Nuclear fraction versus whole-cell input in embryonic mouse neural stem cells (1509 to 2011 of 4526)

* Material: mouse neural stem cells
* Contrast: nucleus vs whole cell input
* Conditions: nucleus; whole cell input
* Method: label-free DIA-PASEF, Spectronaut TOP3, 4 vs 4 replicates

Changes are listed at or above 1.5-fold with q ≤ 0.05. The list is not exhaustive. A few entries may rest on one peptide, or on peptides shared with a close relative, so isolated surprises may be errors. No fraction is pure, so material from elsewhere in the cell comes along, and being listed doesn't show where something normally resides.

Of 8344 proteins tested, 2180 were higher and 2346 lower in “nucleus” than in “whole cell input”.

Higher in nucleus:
* Taf2 [Q8C176]  3.1×, 4/4 agree
* Ddx47 [Q9CWX9]  3×, 4/4 agree
* Cdca5 [Q9CPY3]  3×, 4/4 agree
* Cherp [Q8CGZ0]  3×, 4/4 agree
* Wdr76 [A6PWY4]  3×, 4/4 agree
* Smc5 [Q8CG46]  3×, 4/4 agree
* Champ1 [Q8K327]  3×, 4/4 agree
* Bcl7b [Q921K9]  3×, 4/4 agree
* Elf1 [Q60775]  3×, 4/4 agree
* Prr12 [E9PYL2]  3×, 4/4 agree
* Nup210 [Q9QY81]  3×, 4/4 agree
* Cbx2 [P30658]  3×, 4/4 agree
* Ptp4a3 [Q9D658]  3×, 2/2 agree
* Kansl2 [Q8BQR4]  3×, 4/4 agree
* Phf21a [Q6ZPK0]  3×, 4/4 agree
* Scai [Q8C8N2]  3×, 4/4 agree
* Hcfc1 [Q61191]  3×, 4/4 agree
* Ctr9 [Q62018]  3×, 4/4 agree
* Cbx8 [Q9QXV1]  3×, 4/4 agree
* Magi2 [Q9WVQ1]  3×, 4/4 agree
* Chd2 [E9PZM4]  3×, 4/4 agree
* Spta1 [P08032]  3×, 4/4 agree
* Znf131 [Q8K3J5]  3×, 4/4 agree
* Daxx [O35613]  3×, 4/4 agree
* Mtnap1 [Q6PIX9]  3×, 4/4 agree
* Kat2b [Q9JHD1]  3×, 4/4 agree
* Rbm34 [Q8C5L7]  3×, 4/4 agree
* Wapl [Q65Z40]  3×, 4/4 agree
* Zic2 [Q62520]  3×, 4/4 agree
* Klhl15 [A2AAX3]  3×, 4/4 agree
* Dhrs4 [Q99LB2]  3×, 4/4 agree
* Hnrnpd [Q60668]  3×, 4/4 agree
* Znf346 [Q9R0B7]  3×, 4/4 agree
* Raver1 [Q9CW46]  3×, 4/4 agree
* Nup54 [Q8BTS4]  3×, 4/4 agree
* Rbm17 [Q8JZX4]  3×, 4/4 agree
* Nfia [Q02780]  3×, 4/4 agree
* Fam111a [Q9D2L9]  3×, 4/4 agree
* Senp2 [Q91ZX6]  3×, 4/4 agree
* Rrp15 [Q9CYX7]  3×, 4/4 agree
* Ddx41 [Q91VN6]  3×, 4/4 agree
* Tram1 [Q91V04]  3×, 4/4 agree
* Nrn1 [Q8CFV4]  3×, 4/4 agree
* Mpped1 [Q91ZG2]  3×, 4/4 agree
* Rai14 [Q9EP71]  3×, 4/4 agree
* Kif22 [Q3V300]  3×, 4/4 agree
* Wdr5 [P61965]  3×, 4/4 agree
* Nr2f1 [Q60632]  3×, 4/4 agree
* Nup58 [Q8R332]  3×, 4/4 agree
* Hemgn [Q9ERZ0]  3×, 4/4 agree
* Tmem214 [Q8BM55]  3×, 4/4 agree
* Gtf3c5 [Q8R2T8]  2.9×, 4/4 agree
* Znf414 [Q9DCK4]  2.9×, 4/4 agree
* Nos1ap [Q9D3A8]  2.9×, 4/4 agree
* Nrm [Q8VC65]  2.9×, 4/4 agree
* Stxbp2 [Q64324]  2.9×, 4/4 agree
* Poldip3 [Q8BG81]  2.9×, 4/4 agree
* Orc1 [Q9Z1N2]  2.9×, 4/4 agree
* Gle1 [Q8R322]  2.9×, 4/4 agree
* Spop [Q6ZWS8]  2.9×, 4/4 agree
* Shroom4 [Q1W617]  2.9×, 3/3 agree
* Supt5h [O55201]  2.9×, 4/4 agree
* Kif2c [Q922S8]  2.9×, 4/4 agree
* Kmt2e [Q3UG20]  2.9×, 4/4 agree
* Cpsf4 [Q8BQZ5]  2.9×, 4/4 agree
* Prl [P06879]  2.9×, 4/4 agree
* Lama4 [P97927]  2.9×, 4/4 agree
* Skida1 [Q80YR3]  2.9×, 4/4 agree
* Zbtb7a [O88939]  2.9×, 4/4 agree
* Setdb2 [Q8C267]  2.9×, 4/4 agree
* Nup98 [Q6PFD9]  2.9×, 4/4 agree
* Znf652 [Q5DU09]  2.9×, 4/4 agree
* Prdm4 [Q80V63]  2.9×, 4/4 agree
* Srsf9 [Q9D0B0]  2.9×, 4/4 agree
* Snrpa1 [P57784]  2.9×, 4/4 agree
* Ruvbl1 [P60122]  2.9×, 4/4 agree
* Amotl1 [Q9D4H4]  2.9×, 4/4 agree
* Api5 [O35841]  2.9×, 4/4 agree
* Rbm8a [Q9CWZ3]  2.9×, 4/4 agree
* Uimc1 [Q5U5Q9]  2.9×, 4/4 agree
* Eid3 [Q3V124]  2.9×, 4/4 agree
* Chd1 [P40201]  2.9×, 4/4 agree
* E2f6 [O54917]  2.9×, 4/4 agree
* Znf710 [Q3U288]  2.9×, 4/4 agree
* Cenpp [Q9CZ92]  2.9×, 4/4 agree
* Asb7 [Q91ZU0]  2.9×, 4/4 agree
* Ing5 [Q9D8Y8]  2.9×, 4/4 agree
* Usf2 [Q64705]  2.9×, 4/4 agree
* Arid4a [F8VPQ2]  2.9×, 4/4 agree
* Znf654 [Q9DAU9]  2.9×, 4/4 agree
* P4ha2 [Q60716]  2.9×, 3/3 agree
* Shmt2 [Q9CZN7]  2.9×, 4/4 agree
* Nid1 [P10493]  2.9×, 4/4 agree
* Brd2 [Q7JJ13]  2.9×, 4/4 agree
* Ring1 [O35730]  2.9×, 4/4 agree
* Pan2 [Q8BGF7]  2.9×, 4/4 agree
* Znf8 [Q8BGV5]  2.9×, 4/4 agree
* Nup107 [Q8BH74]  2.9×, 4/4 agree
* Ing4 [Q8C0D7]  2.9×, 4/4 agree
* Gpc6 [Q9R087]  2.9×, 4/4 agree
* L3mbtl2 [P59178]  2.9×, 4/4 agree
* Lhx2 [Q9Z0S2]  2.9×, 4/4 agree
* Ino80d [Q66JY2]  2.9×, 4/4 agree
* Ints8 [Q80V86]  2.9×, 4/4 agree
* Ssbp1 [Q9CYR0]  2.9×, 4/4 agree
* Foxp4 [Q9DBY0]  2.9×, 4/4 agree
* Setd1a [E9PYH6]  2.9×, 4/4 agree
* Snip1 [Q8BIZ6]  2.9×, 4/4 agree
* Elavl3 [Q60900]  2.9×, 4/4 agree
* Madd [Q80U28]  2.8×, 4/4 agree
* Kat2a [Q9JHD2]  2.8×, 4/4 agree
* Zmym5 [Q3U2E2]  2.8×, 4/4 agree
* Sugp1 [Q8CH02]  2.8×, 4/4 agree
* Tigd5 [Q499M4]  2.8×, 3/3 agree
* Tada2a [Q8CHV6]  2.8×, 4/4 agree
* Rbpms [Q9WVB0]  2.8×, 3/3 agree
* Hnrnph2 [P70333]  2.8×, 4/4 agree
* Kdm4b [Q91VY5]  2.8×, 4/4 agree
* Txnl4a [P83877]  2.8×, 4/4 agree
* Tshz3 [Q8CGV9]  2.8×, 4/4 agree
* Nxf1 [Q99JX7]  2.8×, 4/4 agree
* Znf579 [Q80VM4]  2.8×, 4/4 agree
* Prpf6 [Q91YR7]  2.8×, 4/4 agree
* Polr1b [P70700]  2.8×, 4/4 agree
* Phrf1 [A6H619]  2.8×, 4/4 agree
* Taf13 [P61216]  2.8×, 4/4 agree
* Igsf21 [Q7TNR6]  2.8×, 3/3 agree
* Trip12 [G5E870]  2.8×, 4/4 agree
* Dhx34 [Q9DBV3]  2.8×, 4/4 agree
* Zbtb44 [Q8R0A2]  2.8×, 4/4 agree
* Srsf1 [Q6PDM2]  2.8×, 4/4 agree
* Itpr1 [P11881]  2.8×, 4/4 agree
* Usp36 [B1AQJ2]  2.8×, 4/4 agree
* Polg2 [Q9QZM2]  2.8×, 4/4 agree
* Syne2 [Q6ZWQ0]  2.8×, 4/4 agree
* Lrrc41 [Q8K1C9]  2.8×, 4/4 agree
* F11 [Q91Y47]  2.8×, 2/2 agree
* Ctnna2 [Q61301]  2.8×, 4/4 agree
* Chrac1 [Q9JKP8]  2.8×, 4/4 agree
* Phf20l1 [Q8CCJ9]  2.8×, 4/4 agree
* Smndc1 [Q8BGT7]  2.8×, 4/4 agree
* Twnk [Q8CIW5]  2.8×, 4/4 agree
* Nfya [P23708]  2.8×, 4/4 agree
* Sart1 [Q9Z315]  2.8×, 4/4 agree
* Mybl1 [P51960]  2.8×, 4/4 agree
* IntS13 [Q8QZV7]  2.8×, 4/4 agree
* Ints5 [Q8CHT3]  2.8×, 4/4 agree
* Znf827 [Q505G8]  2.8×, 4/4 agree
* Fbxw8 [Q8BIA4]  2.8×, 4/4 agree
* Tanc1 [Q0VGY8]  2.8×, 4/4 agree
* Plxnb2 [B2RXS4]  2.8×, 4/4 agree
* Ank1 [Q02357]  2.8×, 4/4 agree
* Sall3 [Q62255]  2.8×, 4/4 agree
* Ss18l1 [Q8BW22]  2.8×, 4/4 agree
* Kif18b [Q6PFD6]  2.8×, 4/4 agree
* Rreb1 [Q3UH06]  2.8×, 4/4 agree
* Timm8b [P62077]  2.8×, 4/4 agree
* Abt1 [Q9QYL7]  2.8×, 4/4 agree
* Polr1a [O35134]  2.8×, 4/4 agree
* Lmnb1 [P14733]  2.8×, 4/4 agree
* Ercc3 [P49135]  2.8×, 4/4 agree
* Slf2 [Q6P9P0]  2.8×, 4/4 agree
* Exosc5 [Q9CRA8]  2.8×, 4/4 agree
* Adar [Q99MU3]  2.8×, 4/4 agree
* Pou3f3 [P31361]  2.8×, 4/4 agree
* Hnrnpk [P61979]  2.8×, 4/4 agree
* Scrt1 [Q99M85]  2.8×, 4/4 agree
* Rae1 [Q8C570]  2.8×, 4/4 agree
* Gramd4 [Q8CB44]  2.8×, 4/4 agree
* Tmem209 [Q8BRG8]  2.8×, 4/4 agree
* Tigd2 [Q0VBL1]  2.8×, 4/4 agree
* Nup43 [P59235]  2.8×, 4/4 agree
* Sfswap [Q3USH5]  2.8×, 4/4 agree
* Gtf2h3 [Q8VD76]  2.8×, 4/4 agree
* Ccdc177 [Q3UHB8]  2.8×, 4/4 agree
* Zbtb43 [Q9DAI4]  2.8×, 4/4 agree
* Gtpbp8 [Q9CY28]  2.8×, 4/4 agree
* Spout1 [Q3UHX9]  2.7×, 4/4 agree
* Gtf3c4 [Q8BMQ2]  2.7×, 4/4 agree
* Mecr [Q9DCS3]  2.7×, 4/4 agree
* Ap5b1 [Q3TAP4]  2.7×, 2/2 agree
* Iws1 [Q8C1D8]  2.7×, 4/4 agree
* Tspan15 [F7BWT7]  2.7×, 3/3 agree
* Xirp2 [Q4U4S6]  2.7×, 3/3 agree
* Plaat3 [Q8R3U1]  2.7×, 3/3 agree
* Runx1t1 [Q61909]  2.7×, 4/4 agree
* Tomm20 [Q9DCC8]  2.7×, 4/4 agree
* Snrpd1 [P62315]  2.7×, 4/4 agree
* Pex1 [Q5BL07]  2.7×, 4/4 agree
* Dhx15 [O35286]  2.7×, 4/4 agree
* Cactin [Q9CS00]  2.7×, 4/4 agree
* Jund [P15066]  2.7×, 4/4 agree
* Tspan33 [Q8R3S2]  2.7×, 4/4 agree
* Tpr [F6ZDS4]  2.7×, 4/4 agree
* Kmt2b [O08550]  2.7×, 4/4 agree
* Asap2 [Q7SIG6]  2.7×, 4/4 agree
* Tial1 [P70318]  2.7×, 4/4 agree
* Polr2e [Q80UW8]  2.7×, 4/4 agree
* Pknox1 [O70477]  2.7×, 4/4 agree
* Tp73 [Q9JJP2]  2.7×, 4/4 agree
* Skt [A2AQ25]  2.7×, 4/4 agree
* Kif20a [P97329]  2.7×, 4/4 agree
* Dock10 [Q8BZN6]  2.7×, 2/2 agree
* Polr1g [Q76KJ5]  2.7×, 4/4 agree
* Med13 [Q5SWW4]  2.7×, 4/4 agree
* Morc2a [Q69ZX6]  2.7×, 4/4 agree
* Rbm7 [Q9CQT2]  2.7×, 4/4 agree
* Snrpb [P27048]  2.7×, 4/4 agree
* Satb2 [Q8VI24]  2.7×, 4/4 agree
* Ccdc137 [Q8R0K4]  2.7×, 4/4 agree
* Pom121 [Q8K3Z9]  2.7×, 4/4 agree
* Nr2e1 [Q64104]  2.7×, 4/4 agree
* Lamc3 [Q9R0B6]  2.7×, 3/3 agree
* Trim24 [Q64127]  2.7×, 4/4 agree
* Utp20 [Q5XG71]  2.7×, 4/4 agree
* Lin9 [Q8C735]  2.7×, 4/4 agree
* Smpd4 [Q6ZPR5]  2.7×, 4/4 agree
* Ppp1r35 [Q9D8C8]  2.7×, 4/4 agree
* Dnmt3b [O88509]  2.7×, 4/4 agree
* Mtrex [Q9CZU3]  2.7×, 4/4 agree
* Kat8 [Q9D1P2]  2.7×, 4/4 agree
* Zfat [Q7TS63]  2.7×, 4/4 agree
* Cwc25 [Q9DBF7]  2.7×, 4/4 agree
* Elk4 [P41158]  2.7×, 4/4 agree
* Decr1 [Q9CQ62]  2.7×, 4/4 agree
* Rsrc1 [Q9DBU6]  2.7×, 4/4 agree
* Nup50 [Q9JIH2]  2.7×, 4/4 agree
* Efna5 [O08543]  2.7×, 3/3 agree
* Pphln1 [Q8K2H1]  2.7×, 4/4 agree
* Rbbp7 [Q60973]  2.7×, 4/4 agree
* Jun [P05627]  2.7×, 4/4 agree
* Taf8 [Q9EQH4]  2.7×, 4/4 agree
* Tmbim6 [Q9D2C7]  2.7×, 4/4 agree
* Isy1 [Q69ZQ2]  2.7×, 4/4 agree
* Atpaf2 [Q91YY4]  2.7×, 4/4 agree
* Jarid2 [Q62315]  2.6×, 4/4 agree
* Rfx5 [Q9JL61]  2.6×, 4/4 agree
* Rfx2 [P48379]  2.6×, 4/4 agree
* Neurod6 [P48986]  2.6×, 4/4 agree
* Negr1 [Q80Z24]  2.6×, 4/4 agree
* Pwwp3a [Q6DID5]  2.6×, 4/4 agree
* Ski [Q60698]  2.6×, 4/4 agree
* Znf22 [Q9ERU3]  2.6×, 4/4 agree
* Med14 [A2ABV5]  2.6×, 4/4 agree
* Znf618 [Q80YY7]  2.6×, 4/4 agree
* Dock11 [A2AF47]  2.6×, 4/4 agree
* Pdcd7 [Q9WTY1]  2.6×, 4/4 agree
* Gpank1 [Q61858]  2.6×, 4/4 agree
* Dazap1 [Q9JII5]  2.6×, 4/4 agree
* Ebf2 [O08792]  2.6×, 4/4 agree
* Cep19 [Q9CQA8]  2.6×, 4/4 agree

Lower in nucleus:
* Bles03 [Q8VD62]  3.7×, 4/4 agree
* Eif3j1 [Q3UGC7]  3.7×, 4/4 agree
* Glmn [Q8BZM1]  3.6×, 4/4 agree
* Snx2 [Q9CWK8]  3.6×, 4/4 agree
* Csk [P41241]  3.6×, 4/4 agree
* Ado [Q6PDY2]  3.6×, 4/4 agree
* Bzw1 [Q9CQC6]  3.6×, 4/4 agree
* Atp6v1a [P50516]  3.6×, 4/4 agree
* Hif1an [Q8BLR9]  3.6×, 4/4 agree
* Rpl8 [P62918]  3.6×, 4/4 agree
* Vav2 [Q60992]  3.6×, 4/4 agree
* Ssna1 [Q9JJ94]  3.6×, 4/4 agree
* Pfn1 [P62962]  3.6×, 4/4 agree
* Gan [Q8CA72]  3.6×, 3/3 agree
* Lactb2 [Q99KR3]  3.6×, 4/4 agree
* Ywhae [P62259]  3.6×, 4/4 agree
* Cab39l [Q9DB16]  3.6×, 4/4 agree
* Ube2z [Q3UE37]  3.6×, 4/4 agree
* Nuak2 [Q8BZN4]  3.6×, 3/3 agree
* Birc2 [Q62210]  3.6×, 2/2 agree
* Zfand2b [Q91X58]  3.6×, 2/2 agree
* Mms19 [Q9D071]  3.6×, 4/4 agree
* Ncoa2 [Q61026]  3.6×, 4/4 agree
* Irgq [Q8VIM9]  3.6×, 4/4 agree
* Dbr1 [Q923B1]  3.6×, 4/4 agree
* Ddx20 [Q9JJY4]  3.6×, 4/4 agree
* RtcA [Q9D7H3]  3.6×, 4/4 agree
* Dph5 [Q9CWQ0]  3.6×, 4/4 agree
* Gltp [Q9JL62]  3.6×, 4/4 agree
* Pitpnc1 [Q8K4R4]  3.6×, 4/4 agree
* Ttn [A2ASS6]  3.6×, 4/4 agree
* Q8C5K5 Uncharacterized protein CXorf38 homolog  3.6×, 3/3 agree
* Sirt1 [Q923E4]  3.6×, 4/4 agree
* Atp6v1b2 [P62814]  3.6×, 4/4 agree
* Copg1 [Q9QZE5]  3.6×, 4/4 agree
* Zwilch [Q8R060]  3.6×, 4/4 agree
* Psmd12 [Q9D8W5]  3.6×, 4/4 agree
* Atp6v1c1 [Q9Z1G3]  3.6×, 4/4 agree
* Rad1 [Q9QWZ1]  3.6×, 3/3 agree
* Pcmt1 [P23506]  3.6×, 4/4 agree
* Ccdc6 [D3YZP9]  3.5×, 4/4 agree
* Dvl2 [Q60838]  3.5×, 4/4 agree
* Map2k2 [Q63932]  3.5×, 4/4 agree
* Sec16a [E9QAT4]  3.5×, 4/4 agree
* Kdm8 [Q9CXT6]  3.5×, 2/2 agree
* Lars1 [Q8BMJ2]  3.5×, 4/4 agree
* Vps36 [Q91XD6]  3.5×, 4/4 agree
* Apbb1 [Q9QXJ1]  3.5×, 4/4 agree
* Rpl3 [P27659]  3.5×, 4/4 agree
* Ywhag [P61982]  3.5×, 4/4 agree
* Elp5 [Q99L85]  3.5×, 4/4 agree
* Ubqln1 [Q8R317]  3.5×, 4/4 agree
* Trmt6 [Q8CE96]  3.5×, 3/3 agree
* Fbxo3 [Q9DC63]  3.5×, 4/4 agree
* Fn3krp [Q8K274]  3.5×, 4/4 agree
* Tti1 [Q91V83]  3.5×, 4/4 agree
* Ttc33 [Q9D6K7]  3.5×, 4/4 agree
* Tbc1d15 [Q9CXF4]  3.5×, 4/4 agree
* Lrsam1 [Q80ZI6]  3.5×, 3/3 agree
* Rpl35a [O55142]  3.5×, 4/4 agree
* Tbc1d13 [Q8R3D1]  3.5×, 4/4 agree
* Rab32 [Q9CZE3]  3.5×, 2/2 agree
* Tax1bp3 [Q9DBG9]  3.5×, 4/4 agree
* Ube2n [P61089]  3.5×, 4/4 agree
* Vcp [Q01853]  3.5×, 4/4 agree
* Elac2 [Q80Y81]  3.5×, 4/4 agree
* Uba5 [Q8VE47]  3.5×, 4/4 agree
* Anxa5 [P48036]  3.5×, 4/4 agree
* Rad23b [P54728]  3.5×, 4/4 agree
* Ubap1 [Q8BH48]  3.5×, 4/4 agree
* Rwdd4 [Q9CPR1]  3.5×, 4/4 agree
* Rpl36a [P83882]  3.5×, 4/4 agree
* Psmd13 [Q9WVJ2]  3.5×, 4/4 agree
* Eif3c [Q8R1B4]  3.5×, 4/4 agree
* Camk1 [Q91YS8]  3.5×, 4/4 agree
* Gmps [Q3THK7]  3.5×, 4/4 agree
* Dpysl2 [O08553]  3.5×, 4/4 agree
* As3mt [Q91WU5]  3.5×, 3/3 agree
* Plaa [P27612]  3.5×, 4/4 agree
* Pja1 [O55176]  3.5×, 4/4 agree
* Scamp2 [Q9ERN0]  3.5×, 4/4 agree
* Psmd8 [Q9CX56]  3.5×, 4/4 agree
* Dnm1l [Q8K1M6]  3.5×, 4/4 agree
* Pgm2l1 [Q8CAA7]  3.5×, 2/2 agree
* Ube3c [Q80U95]  3.5×, 4/4 agree
* Akr7a2 [Q8CG76]  3.4×, 4/4 agree
* Prkar1a [Q9DBC7]  3.4×, 4/4 agree
* Anxa6 [P14824]  3.4×, 4/4 agree
* Aldh7a1 [Q9DBF1]  3.4×, 4/4 agree
* Ptpn12 [P35831]  3.4×, 4/4 agree
* Lancl2 [Q9JJK2]  3.4×, 4/4 agree
* Arpin [Q9D0A3]  3.4×, 2/2 agree
* Vac14 [Q80WQ2]  3.4×, 4/4 agree
* Prepl [Q8C167]  3.4×, 4/4 agree
* Kif1b [Q60575]  3.4×, 4/4 agree
* Arf4 [P61750]  3.4×, 4/4 agree
* Swap70 [Q6A028]  3.4×, 4/4 agree
* Tarbp2 [P97473]  3.4×, 4/4 agree
* Gpn3 [Q9D3W4]  3.4×, 4/4 agree
* Ric8a [Q3TIR3]  3.4×, 4/4 agree
* Phax [Q9JJT9]  3.4×, 4/4 agree
* Fez1 [Q8K0X8]  3.4×, 4/4 agree
* Hars1 [Q61035]  3.4×, 4/4 agree
* Rpsa [P14206]  3.4×, 4/4 agree
* Guk1 [Q64520]  3.4×, 4/4 agree
* Ahsa2 [Q8N9S3]  3.4×, 4/4 agree
* Cnn3 [Q9DAW9]  3.4×, 4/4 agree
* D3Ertd751e [Q8BGN2]  3.4×, 2/2 agree
* Ccnd2 [P30280]  3.4×, 4/4 agree
* Rad23a [P54726]  3.4×, 4/4 agree
* Ankrd10 [Q99LW0]  3.4×, 4/4 agree
* Pja2 [Q80U04]  3.4×, 3/3 agree
* Copb1 [Q9JIF7]  3.4×, 4/4 agree
* Frem2 [Q6NVD0]  3.4×, 4/4 agree
* Lpin2 [Q99PI5]  3.4×, 4/4 agree
* Map3k4 [O08648]  3.4×, 4/4 agree
* Rela [Q04207]  3.4×, 4/4 agree
* Cenpk [Q9ESN5]  3.4×, 4/4 agree
* Cap1 [P40124]  3.4×, 4/4 agree
* Ube2v2 [Q9D2M8]  3.4×, 4/4 agree
* Fbxo21 [Q8VDH1]  3.4×, 4/4 agree
* Pik3ca [P42337]  3.4×, 3/3 agree
* Iqcb1 [Q8BP00]  3.4×, 4/4 agree
* Dph2 [Q9CR25]  3.4×, 4/4 agree
* Asb6 [Q91ZU1]  3.4×, 3/3 agree
* Psmd4 [O35226]  3.4×, 4/4 agree
* Ipo13 [Q8K0C1]  3.3×, 4/4 agree
* Dennd10 [Q9D8N2]  3.3×, 4/4 agree
* Cbfb [Q08024]  3.3×, 4/4 agree
* Rufy1 [Q8BIJ7]  3.3×, 3/3 agree
* Akt1s1 [Q9D1F4]  3.3×, 4/4 agree
* Msto1 [Q2YDW2]  3.3×, 4/4 agree
* Tspan31 [Q9CQ88]  3.3×, 3/3 agree
* Mix23 [Q8R3Q6]  3.3×, 4/4 agree
* Rexo2 [Q9D8S4]  3.3×, 4/4 agree
* Stat1 [P42225]  3.3×, 4/4 agree
* Pi4kb [Q8BKC8]  3.3×, 4/4 agree
* Psph [Q99LS3]  3.3×, 4/4 agree
* Cuedc2 [Q9CXX9]  3.3×, 4/4 agree
* Copz1 [P61924]  3.3×, 4/4 agree
* Gemin5 [Q8BX17]  3.3×, 4/4 agree
* Tpm4 [Q6IRU2]  3.3×, 4/4 agree
* Wipi2 [Q80W47]  3.3×, 4/4 agree
* Cdc37l1 [Q9CZP7]  3.3×, 2/2 agree
* Tes [P47226]  3.3×, 3/3 agree
* Paics [Q9DCL9]  3.3×, 4/4 agree
* Blvrb [Q923D2]  3.3×, 4/4 agree
* Trip13 [Q3UA06]  3.3×, 4/4 agree
* Camkmt [Q3U2J5]  3.3×, 4/4 agree
* Otud6b [Q8K2H2]  3.3×, 4/4 agree
* Ap3b2 [Q9JME5]  3.3×, 4/4 agree
* Mical1 [Q8VDP3]  3.3×, 4/4 agree
* Dcaf1 [Q80TR8]  3.3×, 4/4 agree
* Ntan1 [Q64311]  3.3×, 3/3 agree
* Igbp1 [Q61249]  3.3×, 4/4 agree
* Ubl4a [P21126]  3.3×, 4/4 agree
* Blvra [Q9CY64]  3.3×, 4/4 agree
* Eif3i [Q9QZD9]  3.3×, 4/4 agree
* Elob [P62869]  3.3×, 4/4 agree
* Paox [Q8C0L6]  3.3×, 4/4 agree
* Hpcal1 [P62748]  3.3×, 4/4 agree
* Rps24 [P62849]  3.3×, 4/4 agree
* Cdkn1c [P49919]  3.3×, 4/4 agree
* Heatr5b [Q8C547]  3.3×, 4/4 agree
* Ctu1 [Q99J10]  3.3×, 3/3 agree
* Naxe [Q8K4Z3]  3.3×, 4/4 agree
* Usp4 [P35123]  3.3×, 4/4 agree
* Kif21a [Q9QXL2]  3.3×, 4/4 agree
* Ubr7 [Q8BU04]  3.3×, 4/4 agree
* Alkbh6 [Q8K2U2]  3.3×, 3/3 agree
* Rack1 [P68040]  3.3×, 4/4 agree
* Ppcs [Q8VDG5]  3.2×, 3/3 agree
* Impa2 [Q91UZ5]  3.2×, 3/3 agree
* Plpbp [Q9Z2Y8]  3.2×, 4/4 agree
* Nubp2 [Q9R061]  3.2×, 4/4 agree
* mt-Nd3 [P03899]  3.2×, 4/4 agree
* Prpf39 [Q8K2Z2]  3.2×, 3/3 agree
* Tubb2a [Q7TMM9]  3.2×, 4/4 agree
* Stam [P70297]  3.2×, 4/4 agree
* Tdrd7 [Q8K1H1]  3.2×, 2/2 agree
* Txndc9 [Q9CQ79]  3.2×, 4/4 agree
* Rnf34 [Q99KR6]  3.2×, 2/2 agree
* Gabarapl2 [P60521]  3.2×, 4/4 agree
* Snx12 [O70493]  3.2×, 4/4 agree
* Snx6 [Q6P8X1]  3.2×, 4/4 agree
* Dhps [Q3TXU5]  3.2×, 2/2 agree
* Tagln2 [Q9WVA4]  3.2×, 4/4 agree
* Nudcd3 [Q8R1N4]  3.2×, 4/4 agree
* Hdac10 [Q6P3E7]  3.2×, 2/2 agree
* Mkln1 [O89050]  3.2×, 4/4 agree
* Nck1 [Q99M51]  3.2×, 4/4 agree
* Igfbp2 [P47877]  3.2×, 3/3 agree
* Wdfy2 [Q8BUB4]  3.2×, 4/4 agree
* Vps26a [P40336]  3.2×, 4/4 agree
* Phka2 [Q8BWJ3]  3.2×, 2/2 agree
* Kcmf1 [Q80UY2]  3.2×, 4/4 agree
* Anxa7 [Q07076]  3.2×, 4/4 agree
* Ube2t [Q9CQ37]  3.2×, 4/4 agree
* Riok2 [Q9CQS5]  3.2×, 4/4 agree
* Fkbp5 [Q64378]  3.2×, 4/4 agree
* Fam114a2 [Q8VE88]  3.2×, 4/4 agree
* Tcp11l1 [Q8BTG3]  3.2×, 4/4 agree
* Rundc1 [Q0VDN7]  3.2×, 4/4 agree
* Cyria [Q8BHZ0]  3.2×, 3/3 agree
* Tbc1d9b [Q5SVR0]  3.2×, 3/3 agree
* Trnau1ap [Q80VC6]  3.2×, 2/2 agree
* Atp6v1h [Q8BVE3]  3.2×, 4/4 agree
* Rabl2 [E9Q9D5]  3.2×, 4/4 agree
* Eef1e1 [Q9D1M4]  3.2×, 4/4 agree
* Vps29 [Q9QZ88]  3.2×, 4/4 agree
* Acap2 [Q6ZQK5]  3.2×, 4/4 agree
* Aasdhppt [Q9CQF6]  3.2×, 3/3 agree
* Eif2a [Q8BJW6]  3.2×, 4/4 agree
* Tle5 [P63002]  3.2×, 4/4 agree
* Ca2 [P00920]  3.1×, 4/4 agree
* Fhl1 [P97447]  3.1×, 4/4 agree
* Atp6v1d [P57746]  3.1×, 4/4 agree
* Fpgs [P48760]  3.1×, 2/2 agree
* Cadps [Q80TJ1]  3.1×, 4/4 agree
* Iars1 [Q8BU30]  3.1×, 4/4 agree
* Stk39 [Q9Z1W9]  3.1×, 4/4 agree
* Nars1 [Q8BP47]  3.1×, 4/4 agree
* Tnr [Q8BYI9]  3.1×, 3/3 agree
* Iqgap1 [Q9JKF1]  3.1×, 4/4 agree
* Nedd4l [Q8CFI0]  3.1×, 4/4 agree
* Acss2 [Q9QXG4]  3.1×, 4/4 agree
* Phlpp1 [Q8CHE4]  3.1×, 4/4 agree
* Ythdf2 [Q91YT7]  3.1×, 4/4 agree
* Tpt1 [P63028]  3.1×, 4/4 agree
* Dpysl5 [Q9EQF6]  3.1×, 4/4 agree
* Asrgl1 [Q8C0M9]  3.1×, 4/4 agree
* Pde12 [Q3TIU4]  3.1×, 4/4 agree
* Aagab [Q8R2R3]  3.1×, 4/4 agree
* Nemf [Q8CCP0]  3.1×, 4/4 agree
* Rpl35 [Q6ZWV7]  3.1×, 4/4 agree
* Chmp4b [Q9D8B3]  3.1×, 4/4 agree
* Rpl7 [P14148]  3.1×, 4/4 agree
* Itpkc [Q7TS72]  3.1×, 3/3 agree
* Ap3s1 [Q9DCR2]  3.1×, 4/4 agree
* Qtrt2 [B8ZXI1]  3.1×, 4/4 agree
* Rps4x [P62702]  3.1×, 4/4 agree
* Calb2 [Q08331]  3.1×, 2/2 agree
* Sec31a [Q3UPL0]  3.1×, 4/4 agree
* Tubb4b [P68372]  3.1×, 4/4 agree
* Pde6d [O55057]  3.1×, 4/4 agree
* Mea1 [Q64327]  3.1×, 2/2 agree
* Gemin6 [Q9CX53]  3.1×, 4/4 agree
* Fcsk [Q7TMC8]  3.1×, 3/3 agree
* Cog3 [Q8CI04]  3.1×, 4/4 agree
* Ube2d1 [P61080]  3.1×, 4/4 agree
* Hexa [P29416]  3.1×, 4/4 agree
* Ipo4 [Q8VI75]  3.1×, 4/4 agree